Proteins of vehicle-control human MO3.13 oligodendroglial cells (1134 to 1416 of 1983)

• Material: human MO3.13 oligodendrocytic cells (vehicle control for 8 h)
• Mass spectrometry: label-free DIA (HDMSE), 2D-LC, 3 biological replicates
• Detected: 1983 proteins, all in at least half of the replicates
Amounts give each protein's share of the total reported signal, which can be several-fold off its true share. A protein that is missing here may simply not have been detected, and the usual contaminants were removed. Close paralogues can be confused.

• COX4I1 (Cytochrome c oxidase subunit 4 isoform 1, mitochondrial) [P13073] — 120 ppm
• MCM3 (DNA replication licensing factor MCM3) [P25205] — 120 ppm
• P4HA1 (Prolyl 4-hydroxylase subunit alpha-1) [P13674] — 120 ppm
• SRRT (Serrate RNA effector molecule homolog) [Q9BXP5] — 120 ppm
• PSME3IP1 (PSME3-interacting protein) [Q9GZU8] — 120 ppm
• KTN1 (Kinectin) [Q86UP2] — 120 ppm
• ZNF624 (Zinc finger protein 624) [Q9P2J8] — 120 ppm
• PPIL3 (Peptidyl-prolyl cis-trans isomerase-like 3) [Q9H2H8] — 120 ppm
• EVI5L (EVI5-like protein) [Q96CN4] — 120 ppm
• PTMS (Parathymosin) [P20962] — 120 ppm
• DAZAP1 (DAZ-associated protein 1) [Q96EP5] — 120 ppm
• ANP32E (Acidic leucine-rich nuclear phosphoprotein 32 family member E) [Q9BTT0] — 120 ppm
• GSS (Glutathione synthetase) [P48637] — 120 ppm
• NOL11 (Nucleolar protein 11) [Q9H8H0] — 120 ppm
• ASNS (Asparagine synthetase [glutamine-hydrolyzing]) [P08243] — 120 ppm
• RBBP7 (Histone-binding protein RBBP7) [Q16576] — 110 ppm
• HNRNPLL (Heterogeneous nuclear ribonucleoprotein L-like) [Q8WVV9] — 110 ppm
• NAXE (NAD(P)H-hydrate epimerase) [Q8NCW5] — 110 ppm
• GRPEL1 (GrpE protein homolog 1, mitochondrial) [Q9HAV7] — 110 ppm
• ATP6V1E1 (V-type proton ATPase subunit E 1) [P36543] — 110 ppm
• EPRS1 (Bifunctional glutamate/proline--tRNA ligase) [P07814] — 110 ppm
• HDAC7 (Histone deacetylase 7) [Q8WUI4] — 110 ppm
• SPTBN2 (Spectrin beta chain, non-erythrocytic 2) [O15020] — 110 ppm
• PRPF8 (Pre-mRNA-processing-splicing factor 8) [Q6P2Q9] — 110 ppm
• CFDP1 (Craniofacial development protein 1) [Q9UEE9] — 110 ppm
• CADPS2 (Calcium-dependent secretion activator 2) [Q86UW7] — 110 ppm
• MTREX (Exosome RNA helicase MTR4) [P42285] — 110 ppm
• DNAJC7 (DnaJ homolog subfamily C member 7) [Q99615] — 110 ppm
• MRPL1 (Large ribosomal subunit protein uL1m) [Q9BYD6] — 110 ppm
• IGF2BP2 (Insulin-like growth factor 2 mRNA-binding protein 2) [Q9Y6M1] — 110 ppm
• GPT2 (Alanine aminotransferase 2) [Q8TD30] — 110 ppm
• NDUFA9 (NADH dehydrogenase [ubiquinone] 1 alpha subcomplex subunit 9, mitochondrial) [Q16795] — 110 ppm
• MFN2 (Mitofusin-2) [O95140] — 110 ppm
• GATAD2B (Transcriptional repressor p66-beta) [Q8WXI9] — 110 ppm
• USH2A (Usherin) [O75445] — 110 ppm
• ARHGEF17 (Rho guanine nucleotide exchange factor 17) [Q96PE2] — 110 ppm
• MACROH2A1 (Core histone macro-H2A.1) [O75367] — 110 ppm
• XPO7 (Exportin-7) [Q9UIA9] — 110 ppm
• TNPO2 (Transportin-2) [O14787] — 110 ppm
• IDH3A (Isocitrate dehydrogenase [NAD] subunit alpha, mitochondrial) [P50213] — 110 ppm
• EPB41L3 (Band 4.1-like protein 3) [Q9Y2J2] — 110 ppm
• ROGDI (Protein rogdi homolog) [Q9GZN7] — 110 ppm
• VPS13D (Intermembrane lipid transfer protein VPS13D) [Q5THJ4] — 110 ppm
• DUS2 (tRNA-dihydrouridine(20) synthase [NAD(P)+]-like) [Q9NX74] — 110 ppm
• OXCT1 (Succinyl-CoA:3-ketoacid coenzyme A transferase 1, mitochondrial) [P55809] — 110 ppm
• EPN1 (Epsin-1) [Q9Y6I3] — 110 ppm
• SPATS2L (SPATS2-like protein) [Q9NUQ6] — 110 ppm
• NCAM1 (Neural cell adhesion molecule 1) [P13591] — 110 ppm
• SDF4 (45 kDa calcium-binding protein) [Q9BRK5] — 110 ppm
• ATP6V1B2/ATP6V1B1 (V-type proton ATPase subunit B, brain isoform) [P21281] — 110 ppm
• TAX1BP3 (Tax1-binding protein 3) [O14907] — 110 ppm
• ATP5IF1 (ATPase inhibitor, mitochondrial) [Q9UII2] — 110 ppm
• GNB1 (Guanine nucleotide-binding protein G(I)/G(S)/G(T) subunit beta-1) [P62873] — 110 ppm
• UBQLN4/UBQLN1/UBQLN2 (Ubiquilin-4) [Q9NRR5] — 110 ppm
• RAB10 (Ras-related protein Rab-10) [P61026] — 110 ppm
• NDUFS3 (NADH dehydrogenase [ubiquinone] iron-sulfur protein 3, mitochondrial) [O75489] — 110 ppm
• MED14 (Mediator of RNA polymerase II transcription subunit 14) [O60244] — 110 ppm
• TOP1 (DNA topoisomerase 1) [P11387] — 110 ppm
• SMARCA1 (SWI/SNF-related matrix-associated actin-dependent regulator of chromatin subfamily A member 1) [P28370] — 110 ppm
• TTC1 (Tetratricopeptide repeat protein 1) [Q99614] — 110 ppm
• CLINT1 (Clathrin interactor 1) [Q14677] — 100 ppm
• CYB5B (Cytochrome b5 type B) [O43169] — 100 ppm
• XPO5 (Exportin-5) [Q9HAV4] — 100 ppm
• SPTBN5/POLH (Spectrin beta chain, non-erythrocytic 5) [Q9NRC6] — 100 ppm
• TCEAL4 (Transcription elongation factor A protein-like 4) [Q96EI5] — 100 ppm
• PGAM4 (Probable phosphoglycerate mutase 4) [Q8N0Y7] — 100 ppm
• FXR2 (RNA-binding protein FXR2) [P51116] — 100 ppm
• AP1B1 (AP-1 complex subunit beta-1) [Q10567] — 100 ppm
• COX5B (Cytochrome c oxidase subunit 5B, mitochondrial) [P10606] — 100 ppm
• PABPC1L2A (Polyadenylate-binding protein 1-like 2) [Q5JQF8] — 100 ppm
• RPL34 (Large ribosomal subunit protein eL34) [P49207] — 100 ppm
• SEC23A (Protein transport protein Sec23A) [Q15436] — 100 ppm
• BICD2 (Protein bicaudal D homolog 2) [Q8TD16] — 100 ppm
• COTL1 (Coactosin-like protein) [Q14019] — 100 ppm
• AHCYL2/AHCYL1 (Adenosylhomocysteinase 3) [Q96HN2] — 100 ppm
• EDC3 (Enhancer of mRNA-decapping protein 3) [Q96F86] — 100 ppm
• DVL2 (Segment polarity protein dishevelled homolog DVL-2) [O14641] — 100 ppm
• SNRPB2 (U2 small nuclear ribonucleoprotein B'') [P08579] — 100 ppm
• LUZP4 (Leucine zipper protein 4) [Q9P127] — 100 ppm
• PARVA (Alpha-parvin) [Q9NVD7] — 100 ppm
• HELZ2 (3'-5' exoribonuclease HELZ2) [Q9BYK8] — 100 ppm
• TOMM6 (Mitochondrial import receptor subunit TOM6 homolog) [Q96B49] — 100 ppm
• ADH5 (Alcohol dehydrogenase class-3) [P11766] — 100 ppm
• NUDT5 (ADP-sugar pyrophosphatase) [Q9UKK9] — 100 ppm
• SMARCA2 (SWI/SNF-related matrix-associated actin-dependent regulator of chromatin subfamily A member 2) [P51531] — 100 ppm
• TACO1 (Translational activator of cytochrome c oxidase 1) [Q9BSH4] — 100 ppm
• GATC (Glutamyl-tRNA(Gln) amidotransferase subunit C, mitochondrial) [O43716] — 100 ppm
• PRPF6 (Pre-mRNA-processing factor 6) [O94906] — 100 ppm
• PURB (Transcriptional regulator protein Pur-beta) [Q96QR8] — 100 ppm
• ARPC1A (Actin-related protein 2/3 complex subunit 1A) [Q92747] — 100 ppm
• HDAC2/HDAC1 (Histone deacetylase 2) [Q92769] — 100 ppm
• DDX50 (ATP-dependent RNA helicase DDX50) [Q9BQ39] — 100 ppm
• SRP72 (Signal recognition particle subunit SRP72) [O76094] — 100 ppm
• MRPS35 (Small ribosomal subunit protein mS35) [P82673] — 99 ppm
• DPY30 (Protein dpy-30 homolog) [Q9C005] — 99 ppm
• CBX5 (Chromobox protein homolog 5) [P45973] — 99 ppm
• PSMD6 (26S proteasome non-ATPase regulatory subunit 6) [Q15008] — 99 ppm
• RSL1D1 (Ribosomal L1 domain-containing protein 1) [O76021] — 99 ppm
• SSR4 (Translocon-associated protein subunit delta) [P51571] — 99 ppm
• PPP1R14B (Protein phosphatase 1 regulatory subunit 14B) [Q96C90] — 98 ppm
• SART3 (Spliceosome associated factor 3, U4/U6 recycling protein) [Q15020] — 98 ppm
• CYRIA (CYFIP-related Rac1 interactor A) [Q9H0Q0] — 98 ppm
• NANS (N-acetylneuraminate-9-phosphate synthase) [Q9NR45] — 98 ppm
• ATP5F1C (ATP synthase F(1) complex subunit gamma, mitochondrial) [P36542] — 98 ppm
• RAB7A (Ras-related protein Rab-7a) [P51149] — 98 ppm
• AMPD2 (AMP deaminase 2) [Q01433] — 97 ppm
• EIF2A (Eukaryotic translation initiation factor 2A) [Q9BY44] — 97 ppm
• ISOC1 (Isochorismatase domain-containing protein 1) [Q96CN7] — 97 ppm
• CDC42BPG (Serine/threonine-protein kinase MRCK gamma) [Q6DT37] — 97 ppm
• SORD (Sorbitol dehydrogenase) [Q00796] — 97 ppm
• MTHFD2 (Bifunctional methylenetetrahydrofolate dehydrogenase/cyclohydrolase, mitochondrial) [P13995] — 97 ppm
• UHRF1 (E3 ubiquitin-protein ligase UHRF1) [Q96T88] — 97 ppm
• CRK (Adapter molecule crk) [P46108] — 97 ppm
• GMPS (GMP synthase [glutamine-hydrolyzing]) [P49915] — 96 ppm
• TXNRD1 (Thioredoxin reductase 1, cytoplasmic) [Q16881] — 96 ppm
• AGPS (Alkyldihydroxyacetonephosphate synthase, peroxisomal) [O00116] — 96 ppm
• ANKS1B (Ankyrin repeat and sterile alpha motif domain-containing protein 1B) [Q7Z6G8] — 96 ppm
• COPS2 (COP9 signalosome complex subunit 2) [P61201] — 96 ppm
• UBR7 (Putative E3 ubiquitin-protein ligase UBR7) [Q8N806] — 96 ppm
• PFN2 (Profilin-2) [P35080] — 95 ppm
• EXOSC5 (Exosome complex component RRP46) [Q9NQT4] — 95 ppm
• HK1 (Hexokinase-1) [P19367] — 95 ppm
• RBM12 (RNA-binding protein 12) [Q9NTZ6] — 95 ppm
• GAMT (Guanidinoacetate N-methyltransferase) [Q14353] — 95 ppm
• SEC13 (Protein SEC13 homolog) [P55735] — 95 ppm
• HNRNPCL1/HNRNPCL2 (Heterogeneous nuclear ribonucleoprotein C-like 1) [O60812] — 95 ppm
• PDAP1 (28 kDa heat- and acid-stable phosphoprotein) [Q13442] — 95 ppm
• MSH2 (DNA mismatch repair protein Msh2) [P43246] — 95 ppm
• COL2A1 (Collagen alpha-1(II) chain) [P02458] — 94 ppm
• SPARC (SPARC) [P09486] — 94 ppm
• PC (Pyruvate carboxylase, mitochondrial) [P11498] — 94 ppm
• VARS1 (Valine--tRNA ligase) [P26640] — 93 ppm
• ASPH (Aspartyl/asparaginyl beta-hydroxylase) [Q12797] — 93 ppm
• H1-10 (Histone H1.10) [Q92522] — 93 ppm
• ERLIN2 (Erlin-2) [O94905] — 93 ppm
• STOML2 (Stomatin-like protein 2, mitochondrial) [Q9UJZ1] — 93 ppm
• MVP (Major vault protein) [Q14764] — 93 ppm
• SMG1 (Serine/threonine-protein kinase SMG1) [Q96Q15] — 93 ppm
• SLC25A3 (Solute carrier family 25 member 3) [Q00325] — 93 ppm
• SF3B4 (Splicing factor 3B subunit 4) [Q15427] — 92 ppm
• SNRPGP15/SNRPG (Putative small nuclear ribonucleoprotein G-like protein 15) [A8MWD9] — 92 ppm
• NCOA5 (Nuclear receptor coactivator 5) [Q9HCD5] — 92 ppm
• EHBP1 (EH domain-binding protein 1) [Q8NDI1] — 92 ppm
• PDLIM3 (PDZ and LIM domain protein 3) [Q53GG5] — 91 ppm
• DNAJA3 (DnaJ homolog subfamily A member 3, mitochondrial) [Q96EY1] — 90 ppm
• H2AC1 (Histone H2A type 1-A) [Q96QV6] — 90 ppm
• ANP32CP (Putative uncharacterized protein ANP32CP) [O43423] — 90 ppm
• IK (Protein Red) [Q13123] — 90 ppm
• RIC8A (Chaperone Ric-8A) [Q9NPQ8] — 89 ppm
• SNX1 (Sorting nexin-1) [Q13596] — 89 ppm
• MT1G/MT1E/MT1M/… (Metallothionein-1G) [P13640] — 88 ppm
• DDAH2 (Putative hydrolase DDAH2) [O95865] — 88 ppm
• CHMP1B (Charged multivesicular body protein 1b) [Q7LBR1] — 88 ppm
• ITGAE (Integrin alpha-E) [P38570] — 88 ppm
• SF3B2 (Splicing factor 3B subunit 2) [Q13435] — 87 ppm
• ZNF7 (Zinc finger protein 7) [P17097] — 87 ppm
• PGM3 (Phosphoacetylglucosamine mutase) [O95394] — 87 ppm
• RPA1 (Replication protein A 70 kDa DNA-binding subunit) [P27694] — 87 ppm
• NUP107 (Nuclear pore complex protein Nup107) [P57740] — 87 ppm
• MSTN (Growth/differentiation factor 8) [O14793] — 87 ppm
• SMC2 (Structural maintenance of chromosomes protein 2) [O95347] — 87 ppm
• SPTLC1 (Serine palmitoyltransferase 1) [O15269] — 87 ppm
• ATXN2L (Ataxin-2-like protein) [Q8WWM7] — 87 ppm
• DBI (Acyl-CoA-binding protein) [P07108] — 87 ppm
• EIF5B (Eukaryotic translation initiation factor 5B) [O60841] — 86 ppm
• SMC1A (Structural maintenance of chromosomes protein 1A) [Q14683] — 86 ppm
• SPC24 (Kinetochore protein Spc24) [Q8NBT2] — 86 ppm
• PPP1R7 (Protein phosphatase 1 regulatory subunit 7) [Q15435] — 86 ppm
• KIF3A (Kinesin-like protein KIF3A) [Q9Y496] — 86 ppm
• NPR1 (Atrial natriuretic peptide receptor 1) [P16066] — 86 ppm
• CCDC88B (Coiled-coil domain-containing protein 88B) [A6NC98] — 85 ppm
• JMJD6 (Bifunctional arginine demethylase and lysyl-hydroxylase JMJD6) [Q6NYC1] — 85 ppm
• PDHA1 (Pyruvate dehydrogenase E1 component subunit alpha, somatic form, mitochondrial) [P08559] — 85 ppm
• RAD21 (Double-strand-break repair protein rad21 homolog) [O60216] — 84 ppm
• FGD5 (FYVE, RhoGEF and PH domain-containing protein 5) [Q6ZNL6] — 84 ppm
• TBC1D8B (TBC1 domain family member 8B) [Q0IIM8] — 84 ppm
• KIF6 (Kinesin-like protein KIF6) [Q6ZMV9] — 84 ppm
• STRN (Striatin) [O43815] — 84 ppm
• KPNA3 (Importin subunit alpha-4) [O00505] — 84 ppm
• SDHB (Succinate dehydrogenase [ubiquinone] iron-sulfur subunit, mitochondrial) [P21912] — 84 ppm
• DCTPP1 (dCTP pyrophosphatase 1) [Q9H773] — 84 ppm
• ARMC9 (LisH domain-containing protein ARMC9) [Q7Z3E5] — 84 ppm
• ARF5 (ADP-ribosylation factor 5) [P84085] — 84 ppm
• HTATSF1 (17S U2 SnRNP complex component HTATSF1) [O43719] — 83 ppm
• ARRB1 (Beta-arrestin-1) [P49407] — 83 ppm
• SRSF11 (Serine/arginine-rich splicing factor 11) [Q05519] — 83 ppm
• SEPTIN14 (Septin-14) [Q6ZU15] — 83 ppm
• ALDH1A3 (Retinaldehyde dehydrogenase 3) [P47895] — 83 ppm
• GOT1 (Aspartate aminotransferase, cytoplasmic) [P17174] — 83 ppm
• SRSF4 (Serine/arginine-rich splicing factor 4) [Q08170] — 83 ppm
• DARS1 (Aspartate--tRNA ligase, cytoplasmic) [P14868] — 83 ppm
• PDLIM5 (PDZ and LIM domain protein 5) [Q96HC4] — 83 ppm
• FERMT2 (Fermitin family homolog 2) [Q96AC1] — 82 ppm
• TXNL1 (Thioredoxin-like protein 1) [O43396] — 82 ppm
• MAP9 (Microtubule-associated protein 9) [Q49MG5] — 82 ppm
• FAF2 (FAS-associated factor 2) [Q96CS3] — 82 ppm
• PDZD2 (PDZ domain-containing protein 2) [O15018] — 82 ppm
• BUB3 (Mitotic checkpoint protein BUB3) [O43684] — 81 ppm
• ARG2 (Arginase-2, mitochondrial) [P78540] — 81 ppm
• NHERF1 (Na(+)/H(+) exchange regulatory cofactor NHE-RF1) [O14745] — 81 ppm
• BICC1 (Protein bicaudal C homolog 1) [Q9H694] — 81 ppm
• RPL13AP3 (Putative ribosomal protein uL13-like) [Q6NVV1] — 81 ppm
• AASDHPPT (L-aminoadipate-semialdehyde dehydrogenase-phosphopantetheinyl transferase) [Q9NRN7] — 81 ppm
• MYCBP (c-Myc-binding protein) [Q99417] — 81 ppm
• PREP (Prolyl endopeptidase) [P48147] — 81 ppm
• TMX1 (Thioredoxin-related transmembrane protein 1) [Q9H3N1] — 81 ppm
• DIABLO (Diablo IAP-binding mitochondrial protein) [Q9NR28] — 81 ppm
• CEP135 (Centrosomal protein of 135 kDa) [Q66GS9] — 81 ppm
• SNU13 (NHP2-like protein 1) [P55769] — 81 ppm
• CAPNS2 (Calpain small subunit 2) [Q96L46] — 81 ppm
• RPL26L1 (Ribosomal protein uL24-like) [Q9UNX3] — 81 ppm
• TPPP3 (Tubulin polymerization-promoting protein family member 3) [Q9BW30] — 81 ppm
• HARS1 (Histidine--tRNA ligase, cytoplasmic) [P12081] — 81 ppm
• DENR (Density-regulated protein) [O43583] — 80 ppm
• IRS4 (Insulin receptor substrate 4) [O14654] — 80 ppm
• NDUFS6 (NADH dehydrogenase [ubiquinone] iron-sulfur protein 6, mitochondrial) [O75380] — 80 ppm
• CYFIP2/CYFIP1 (Cytoplasmic FMR1-interacting protein 2) [Q96F07] — 80 ppm
• SS18L2 (SS18-like protein 2) [Q9UHA2] — 80 ppm
• MSH6 (DNA mismatch repair protein Msh6) [P52701] — 79 ppm
• ILVBL (2-hydroxyacyl-CoA lyase 2) [A1L0T0] — 79 ppm
• BRPF3 (Bromodomain and PHD finger-containing protein 3) [Q9ULD4] — 79 ppm
• ZNF641 (Zinc finger protein 641) [Q96N77] — 79 ppm
• SHMT1 (Serine hydroxymethyltransferase, cytosolic) [P34896] — 79 ppm
• TRIOBP (TRIO and F-actin-binding protein) [Q9H2D6] — 79 ppm
• LMAN1 (Protein ERGIC-53) [P49257] — 79 ppm
• CLTA (Clathrin light chain A) [P09496] — 79 ppm
• SNRPD2 (Small nuclear ribonucleoprotein Sm D2) [P62316] — 79 ppm
• TTC7A (Tetratricopeptide repeat protein 7A) [Q9ULT0] — 79 ppm
• STK24 (Serine/threonine-protein kinase 24) [Q9Y6E0] — 79 ppm
• PPIH (Peptidyl-prolyl cis-trans isomerase H) [O43447] — 79 ppm
• UBE2L3/UBE2L5 (Ubiquitin-conjugating enzyme E2 L3) [P68036] — 79 ppm
• TIMM44 (Mitochondrial import inner membrane translocase subunit TIM44) [O43615] — 78 ppm
• WASHC5 (WASH complex subunit 5) [Q12768] — 78 ppm
• ADD3 (Gamma-adducin) [Q9UEY8] — 78 ppm
• PRDX4 (Peroxiredoxin-4) [Q13162] — 78 ppm
• DDX6 (Probable ATP-dependent RNA helicase DDX6) [P26196] — 78 ppm
• PPP1R8 (Nuclear inhibitor of protein phosphatase 1) [Q12972] — 78 ppm
• CSRP2 (Cysteine and glycine-rich protein 2) [Q16527] — 78 ppm
• HBS1L (HBS1-like protein) [Q9Y450] — 78 ppm
• POLR1G (DNA-directed RNA polymerase I subunit RPA34) [O15446] — 77 ppm
• NUDCD2 (NudC domain-containing protein 2) [Q8WVJ2] — 77 ppm
• TBCB (Tubulin-folding cofactor B) [Q99426] — 77 ppm
• ALDH9A1 (4-trimethylaminobutyraldehyde dehydrogenase) [P49189] — 77 ppm
• DNMT1 (DNA (cytosine-5)-methyltransferase 1) [P26358] — 77 ppm
• RFC2 (Replication factor C subunit 2) [P35250] — 77 ppm
• GSR (Glutathione reductase, mitochondrial) [P00390] — 76 ppm
• SPATS2 (Spermatogenesis-associated serine-rich protein 2) [Q86XZ4] — 76 ppm
• KIAA1671 (Uncharacterized protein KIAA1671) [Q9BY89] — 76 ppm
• MYL4 (Myosin light chain 4) [P12829] — 76 ppm
• UACA (Uveal autoantigen with coiled-coil domains and ankyrin repeats) [Q9BZF9] — 76 ppm
• HCFC1 (Host cell factor 1) [P51610] — 76 ppm
• CIAO2B (Cytosolic iron-sulfur assembly component 2B) [Q9Y3D0] — 76 ppm
• GRB2 (Growth factor receptor-bound protein 2) [P62993] — 76 ppm
• FTO (Alpha-ketoglutarate-dependent dioxygenase FTO) [Q9C0B1] — 75 ppm
• NOP56 (Nucleolar protein 56) [O00567] — 75 ppm
• NIF3L1 (NIF3-like protein 1) [Q9GZT8] — 75 ppm
• ELAC2 (Zinc phosphodiesterase ELAC protein 2) [Q9BQ52] — 75 ppm
• NOP53 (Ribosome biogenesis protein NOP53) [Q9NZM5] — 75 ppm
• TIMM8A (Mitochondrial import inner membrane translocase subunit Tim8 A) [O60220] — 75 ppm
• CFAP69 (Cilia- and flagella-associated protein 69) [A5D8W1] — 75 ppm
• DUSP3 (Dual specificity protein phosphatase 3) [P51452] — 75 ppm
• PHF5A (PHD finger-like domain-containing protein 5A) [Q7RTV0] — 74 ppm
• MYL3 (Myosin light chain 3) [P08590] — 74 ppm
• ARID3A (AT-rich interactive domain-containing protein 3A) [Q99856] — 74 ppm
• DR1 (Protein Dr1) [Q01658] — 74 ppm
• NMT1 (Glycylpeptide N-tetradecanoyltransferase 1) [P30419] — 74 ppm
• PRPH (Peripherin) [P41219] — 74 ppm
• ARPC5L (Actin-related protein 2/3 complex subunit 5-like protein) [Q9BPX5] — 74 ppm
• EP400 (E1A-binding protein p400) [Q96L91] — 74 ppm
• NARS1 (Asparagine--tRNA ligase, cytoplasmic) [O43776] — 73 ppm
• COPS8 (COP9 signalosome complex subunit 8) [Q99627] — 73 ppm
• PCBP3 (Poly(rC)-binding protein 3) [P57721] — 73 ppm
• GFPT1 (Glutamine--fructose-6-phosphate aminotransferase [isomerizing] 1) [Q06210] — 72 ppm
• TPD52 (Tumor protein D52) [P55327] — 72 ppm
• AK1 (Adenylate kinase isoenzyme 1) [P00568] — 72 ppm
• IARS2 (Isoleucine--tRNA ligase, mitochondrial) [Q9NSE4] — 71 ppm
• AP2B1 (AP-2 complex subunit beta) [P63010] — 71 ppm
• HAS1 (Hyaluronan synthase 1) [Q92839] — 71 ppm
• ACADM (Medium-chain specific acyl-CoA dehydrogenase, mitochondrial) [P11310] — 71 ppm
• APMAP (Adipocyte plasma membrane-associated protein) [Q9HDC9] — 71 ppm
• CTAG1A (Cancer/testis antigen 1) [P78358] — 71 ppm
• COG4 (Conserved oligomeric Golgi complex subunit 4) [Q9H9E3] — 71 ppm
• GMPPA (Mannose-1-phosphate guanylyltransferase regulatory subunit alpha) [Q96IJ6] — 70 ppm